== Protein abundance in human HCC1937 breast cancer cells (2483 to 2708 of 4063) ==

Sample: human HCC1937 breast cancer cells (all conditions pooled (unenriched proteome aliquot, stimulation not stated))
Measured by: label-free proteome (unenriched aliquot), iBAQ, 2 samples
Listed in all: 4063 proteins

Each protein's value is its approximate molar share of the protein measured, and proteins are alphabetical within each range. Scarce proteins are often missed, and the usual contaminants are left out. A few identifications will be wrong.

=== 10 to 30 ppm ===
Symbol	Accession	Name
AAGAB	Q6PD74	Alpha- and gamma-adaptin-binding protein p34
ACTA1/ACTC1/ACTG2/…	P68133	Actin, alpha skeletal muscle
ADGRE5	P48960	Adhesion G protein-coupled receptor E5
ADPGK	Q9BRR6	ADP-dependent glucokinase
ADPRS	Q9NX46	ADP-ribosylhydrolase ARH3
AKR1D1	P51857	Aldo-keto reductase family 1 member D1
AKT1	P31749	RAC-alpha serine/threonine-protein kinase
ALDH3B1	P43353	Aldehyde dehydrogenase family 3 member B1
ALG6	Q9Y672	Dolichyl pyrophosphate Man9GlcNAc2 alpha-1,3-glucosyltransferase
ALKBH5	Q6P6C2	RNA demethylase ALKBH5
AMDHD2	Q9Y303	N-acetylglucosamine-6-phosphate deacetylase
ANKMY2	Q8IV38	Ankyrin repeat and MYND domain-containing protein 2
ANO10	Q9NW15	Anoctamin-10
ANXA9	O76027	Annexin A9
AP3D1	O14617	AP-3 complex subunit delta-1
APOBEC3C/APOBEC3F/APOBEC3D	Q9NRW3	DNA dC->dU-editing enzyme APOBEC-3C
ARFGEF2	Q9Y6D5	Brefeldin A-inhibited guanine nucleotide-exchange protein 2
ARHGAP17	Q68EM7	Rho GTPase-activating protein 17
ARMCX3	Q9UH62	Armadillo repeat-containing X-linked protein 3
ASF1A	Q9Y294	Histone chaperone ASF1A
ATL2	Q8NHH9	Atlastin-2
ATP6AP2	O75787	Renin receptor
BAG5	Q9UL15	BAG family molecular chaperone regulator 5
CAST	P20810	Calpastatin
CCDC51	Q96ER9	Mitochondrial potassium channel
CDC26	Q8NHZ8	Anaphase-promoting complex subunit CDC26
CDK11B	P21127	Cyclin-dependent kinase 11B
CDK4	P11802	Cyclin-dependent kinase 4
CDK9	P50750	Cyclin-dependent kinase 9
CHCHD3	Q9NX63	MICOS complex subunit MIC19
CLIP1	P30622	CAP-Gly domain-containing linker protein 1
CNPY3	Q9BT09	Protein canopy homolog 3
COG3	Q96JB2	Conserved oligomeric Golgi complex subunit 3
COG7	P83436	Conserved oligomeric Golgi complex subunit 7
COMMD7	Q86VX2	COMM domain-containing protein 7
CP	P00450	Ceruloplasmin
CRYBG1	Q9Y4K1	Beta/gamma crystallin domain-containing protein 1
CT45A2/CT45A9/CT45A8/…	Q5DJT8	Cancer/testis antigen family 45 member A2
CTSZ	Q9UBR2	Cathepsin Z
DCAF7	P61962	DDB1- and CUL4-associated factor 7
DCAKD	Q8WVC6	Dephospho-CoA kinase domain-containing protein
DCP1A	Q9NPI6	mRNA-decapping enzyme 1A
DCUN1D5	Q9BTE7	DCN1-like protein 5
DDX20	Q9UHI6	Probable ATP-dependent RNA helicase DDX20
DEGS1	O15121	Sphingolipid delta(4)-desaturase DES1
DGLUCY	Q7Z3D6	D-glutamate cyclase, mitochondrial
DHCR7	Q9UBM7	7-dehydrocholesterol reductase
DHPS	P49366	Deoxyhypusine synthase
DHX36	Q9H2U1	ATP-dependent DNA/RNA helicase DHX36
DMAC2L	Q99766	ATP synthase subunit s, mitochondrial
DNAJC10	Q8IXB1	DnaJ homolog subfamily C member 10
DNAJC17	Q9NVM6	DnaJ homolog subfamily C member 17
DOCK7	Q96N67	Dedicator of cytokinesis protein 7
DSG2	Q14126	Desmoglein-2
DUS2	Q9NX74	tRNA-dihydrouridine(20) synthase [NAD(P)+]-like
EGLN3/EGLN1	Q9H6Z9	Prolyl hydroxylase EGLN3
EIF2B5	Q13144	Translation initiation factor eIF2B subunit epsilon
ELF3/EHF	P78545	ETS-related transcription factor Elf-3
ELMO3	Q96BJ8	Engulfment and cell motility protein 3
ELP3	Q9H9T3	Elongator complex protein 3
EMD	P50402	Emerin
EML4	Q9HC35	Echinoderm microtubule-associated protein-like 4
EPHX2	P34913	Bifunctional epoxide hydrolase 2
EPPK1	P58107	Epiplakin
ERC1/ERC2	Q8IUD2	ELKS/Rab6-interacting/CAST family member 1
ERI3	O43414	ERI1 exoribonuclease 3
ERO1B	Q86YB8	ERO1-like protein beta
FBXL18	Q96ME1	F-box/LRR-repeat protein 18
FIP1L1	Q6UN15	Pre-mRNA 3'-end-processing factor FIP1
FMNL2	Q96PY5	Formin-like protein 2
FTO	Q9C0B1	Alpha-ketoglutarate-dependent dioxygenase FTO
GALNT7	Q86SF2	N-acetylgalactosaminyltransferase 7
GDPD3	Q7L5L3	Lysophospholipase D GDPD3
GLMN	Q92990	Glomulin
GNA11/GNA14	P29992	Guanine nucleotide-binding protein subunit alpha-11
GNA13	Q14344	Guanine nucleotide-binding protein subunit alpha-13
GOLGA4	Q13439	Golgin subfamily A member 4
GOLM1	Q8NBJ4	Golgi membrane protein 1
GPHN	Q9NQX3	Gephyrin
GSK3B	P49841	Glycogen synthase kinase-3 beta
GTF3C5	Q9Y5Q8	General transcription factor 3C polypeptide 5
GTPBP4	Q9BZE4	GTP-binding protein 4
HDGFL2	Q7Z4V5	Hepatoma-derived growth factor-related protein 2
HERC4	Q5GLZ8	Probable E3 ubiquitin-protein ligase HERC4
HMMR	O75330	Hyaluronan mediated motility receptor
HPF1	Q9NWY4	Histone PARylation factor 1
HS2ST1	Q7LGA3	Heparan sulfate 2-O-sulfotransferase 1
HSD17B7	P56937	3-keto-steroid reductase/17-beta-hydroxysteroid dehydrogenase 7
HSPA13	P48723	Heat shock 70 kDa protein 13
IK	Q13123	Protein Red
IKBKG	Q9Y6K9	NF-kappa-B essential modulator
IMPA1	P29218	Inositol monophosphatase 1
INTS11	Q5TA45	Integrator complex subunit 11
INTS14	Q96SY0	Integrator complex subunit 14
ITPK1	Q13572	Inositol-tetrakisphosphate 1-kinase
IVL	P07476	Involucrin
KIF2A	O00139	Kinesin-like protein KIF2A
KITLG	P21583	Kit ligand
KPNA1	P52294	Importin subunit alpha-5
KRAS	P01116	GTPase KRas
LAD1	O00515	Ladinin-1
LARP7	Q4G0J3	La-related protein 7
LARS2	Q15031	Leucine--tRNA ligase, mitochondrial
LEMD3	Q9Y2U8	Inner nuclear membrane protein Man1
LIG1	P18858	DNA ligase 1
LRRC1	Q9BTT6	Leucine-rich repeat-containing protein 1
LSM14B	Q9BX40	Protein LSM14 homolog B
LSS	P48449	Lanosterol synthase
LUC7L3	O95232	Luc7-like protein 3
M0QYT0	M0QYT0	RRM domain-containing protein
MAN2B1	O00754	Lysosomal alpha-mannosidase
MANBA	O00462	Beta-mannosidase
METTL1	Q9UBP6	tRNA (guanine-N(7)-)-methyltransferase
MGME1	Q9BQP7	Mitochondrial genome maintenance exonuclease 1
MIA2	Q96PC5	Melanoma inhibitory activity protein 2
MIPEP	Q99797	Mitochondrial intermediate peptidase
MRPS11	P82912	Small ribosomal subunit protein uS11m
MSMO1	Q15800	Methylsterol monooxygenase 1
MTHFS	P49914	5-formyltetrahydrofolate cyclo-ligase
MTREX	P42285	Exosome RNA helicase MTR4
NDUFV1	P49821	NADH dehydrogenase [ubiquinone] flavoprotein 1, mitochondrial
NELFCD	Q8IXH7	Negative elongation factor C/D
NFATC2IP	Q8NCF5	NFATC2-interacting protein
NHERF2	Q15599	Na(+)/H(+) exchange regulatory cofactor NHE-RF2
NIT1	Q86X76	Deaminated glutathione amidase
NME3	Q13232	Nucleoside diphosphate kinase 3
NRBP1	Q9UHY1	Nuclear receptor-binding protein
NUFIP2	Q7Z417	FMR1-interacting protein NUFIP2
NUP153	P49790	Nuclear pore complex protein Nup153
NUP43	Q8NFH3	Nucleoporin Nup43
NUP58	Q9BVL2	Nucleoporin p58/p45
OSBPL8	Q9BZF1	Oxysterol-binding protein-related protein 8
PACSIN1	Q9BY11	Protein kinase C and casein kinase substrate in neurons protein 1
PAF1	Q8N7H5	RNA polymerase II-associated factor 1 homolog
PAPOLA	P51003	Poly(A) polymerase alpha
PAPSS2	O95340	Bifunctional 3'-phosphoadenosine 5'-phosphosulfate synthase 2
PCCA	P05165	Propionyl-CoA carboxylase alpha chain, mitochondrial
PELP1	Q8IZL8	Proline-, glutamic acid- and leucine-rich protein 1
PI4K2A	Q9BTU6	Phosphatidylinositol 4-kinase type 2-alpha
PKN1	Q16512	Serine/threonine-protein kinase N1
PLXNB2	O15031	Plexin-B2
POLB	P06746	DNA polymerase beta
POLD1	P28340	DNA polymerase delta catalytic subunit
POLD2	P49005	DNA polymerase delta subunit 2
PPL	O60437	Periplakin
PPP1R10	Q96QC0	Serine/threonine-protein phosphatase 1 regulatory subunit 10
PPP2R5E	Q16537	Serine/threonine-protein phosphatase 2A 56 kDa regulatory subunit epsilon isoform
PPP4R1	Q8TF05	Serine/threonine-protein phosphatase 4 regulatory subunit 1
PRC1	O43663	Protein regulator of cytokinesis 1
PREB	Q9HCU5	Guanine nucleotide-exchange factor SEC12
PRKAG1	P54619	5'-AMP-activated protein kinase subunit gamma-1
PROM2	Q8N271	Prominin-2
PRSS8	Q16651	Prostasin
PTPRF	P10586	Receptor-type tyrosine-protein phosphatase F
RAB12	Q6IQ22	Ras-related protein Rab-12
RAB43	Q86YS6	Ras-related protein Rab-43
RABGEF1	Q9UJ41	Rab5 GDP/GTP exchange factor
RABIF	P47224	Guanine nucleotide exchange factor MSS4
RBM7	Q9Y580	RNA-binding protein 7
RDH13	Q8NBN7	Retinol dehydrogenase 13
REEP6	Q96HR9	Receptor expression-enhancing protein 6
RFC2	P35250	Replication factor C subunit 2
RIC8A	Q9NPQ8	Chaperone Ric-8A
RNF20	Q5VTR2	E3 ubiquitin-protein ligase BRE1A
ROCK2	O75116	Rho-associated protein kinase 2
RPL36AL/RPL36A	Q969Q0	Ribosomal protein eL42-like
RPS6KA1	Q15418	Ribosomal protein S6 kinase alpha-1
RRAS2	P62070	Ras-related protein R-Ras2
RRM2	P31350	Ribonucleoside-diphosphate reductase subunit M2
RTN2	O75298	Reticulon-2
RUSF1	Q96GQ5	RUS family member 1
SCARB1	Q8WTV0	Scavenger receptor class B member 1
SCARB2	Q14108	Lysosome membrane protein 2
SEC24B	O95487	Protein transport protein Sec24B
SERPINA3	P01011	Alpha-1-antichymotrypsin
SHPK	Q9UHJ6	Sedoheptulokinase
SLC16A3	O15427	Monocarboxylate transporter 4
SLC25A12	O75746	Electrogenic aspartate/glutamate antiporter SLC25A12, mitochondrial
SLC35E1	Q96K37	Solute carrier family 35 member E1
SLC39A6	Q13433	Zinc transporter ZIP6
SLC44A2	Q8IWA5	Choline transporter-like protein 2
SLC4A7	Q9Y6M7	Sodium bicarbonate cotransporter 3
SMNDC1	O75940	Survival of motor neuron-related-splicing factor 30
SNF8	Q96H20	Vacuolar-sorting protein SNF8
SPATS2L	Q9NUQ6	SPATS2-like protein
SPRYD7	Q5W111	SPRY domain-containing protein 7
SRA1	Q9HD15	Steroid receptor RNA activator 1
STAMBP	O95630	STAM-binding protein
STK26	Q9P289	Serine/threonine-protein kinase 26
STUB1	Q9UNE7	E3 ubiquitin-protein ligase CHIP
STX7	O15400	Syntaxin-7
TBC1D2	Q9BYX2	TBC1 domain family member 2A
TCOF1	Q13428	Treacle protein
TDRKH	Q9Y2W6	Tudor and KH domain-containing protein
TERF2	Q15554	Telomeric repeat-binding factor 2
TFCP2	Q12800	Alpha-globin transcription factor CP2
THRAP3	Q9Y2W1	Thyroid hormone receptor-associated protein 3
TIMM23/TIMM23B	O14925	Mitochondrial import inner membrane translocase subunit Tim23
TM9SF4	Q92544	Transmembrane 9 superfamily member 4
TOMM5	Q8N4H5	Mitochondrial import receptor subunit TOM5 homolog
TOP1	P11387	DNA topoisomerase 1
TP53I11	E9PIK4	Tumor protein p53-inducible protein 11
TRAF2	Q12933	TNF receptor-associated factor 2
TRAPPC1	Q9Y5R8	Trafficking protein particle complex subunit 1
TRAPPC2L	Q9UL33	Trafficking protein particle complex subunit 2-like protein
TRIM47	Q96LD4	E3 ubiquitin-protein ligase TRIM47
TRIR	Q9BQ61	Telomerase RNA component interacting RNase
TSG101	Q99816	Tumor susceptibility gene 101 protein
TSR1	Q2NL82	Pre-rRNA-processing protein TSR1 homolog
TUBGCP2	Q9BSJ2	Gamma-tubulin complex component 2
U2SURP	O15042	U2 snRNP-associated SURP motif-containing protein
UBAC2	Q8NBM4	Ubiquitin-associated domain-containing protein 2
UBE2O	Q9C0C9	(E3-independent) E2 ubiquitin-conjugating enzyme
UBQLN4	Q9NRR5	Ubiquilin-4
UBR4	Q5T4S7	E3 ubiquitin-protein ligase UBR4
UCHL1	P09936	Ubiquitin carboxyl-terminal hydrolase isozyme L1
UFSP2	Q9NUQ7	Ufm1-specific protease 2
UQCRH/UQCRHL	P07919	Cytochrome b-c1 complex subunit 6, mitochondrial
USP47	Q96K76	Ubiquitin carboxyl-terminal hydrolase 47
VWA5A	O00534	von Willebrand factor A domain-containing protein 5A
WBP11	Q9Y2W2	WW domain-binding protein 11
WDR18	Q9BV38	WD repeat-containing protein 18
WDR44	Q5JSH3	WD repeat-containing protein 44
XPNPEP3	Q9NQH7	Xaa-Pro aminopeptidase 3
XPOT	O43592	Exportin-T
YIPF6	Q96EC8	Protein YIPF6